Amuc_0155 Phosphoglucomutase/phosphomannomutase alpha/beta/alpha domain I in Akkermansia muciniphila [B2ULV5]

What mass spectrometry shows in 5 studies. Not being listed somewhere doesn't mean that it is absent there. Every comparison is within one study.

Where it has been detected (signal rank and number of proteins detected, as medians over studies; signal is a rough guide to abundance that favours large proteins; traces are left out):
cultured cells | rank 130 of 710 (3 studies, 42 to 160)
feces (Mus musculus with Bacteroides caecimuris with Akkermansia muciniphila) | rank 1800 of 3900 (1 study)

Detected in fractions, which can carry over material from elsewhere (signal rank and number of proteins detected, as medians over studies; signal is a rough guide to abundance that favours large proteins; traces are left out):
cultured cells, EV-free supernatant | rank 62 of 1000 (1 study)

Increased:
added Akkermansia muciniphila vs Bacteroides caecimuris alone, in control mice, in feces of gnotobiotic mice colonized with Bacteroides caecimuris: quantified only in wild type, +Akkermansia (n=6)
added Akkermansia muciniphila vs Bacteroides caecimuris alone, in Hsp60-deleted mice, in feces of gnotobiotic mice colonized with Bacteroides caecimuris: quantified only in Hsp60 deletion, +Akkermansia (n=6)

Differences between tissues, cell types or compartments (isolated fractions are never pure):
extracellular vesicles vs EV-free supernatant, in secreted fractions of Akkermansia muciniphila culture medium: 110x lower (n=3)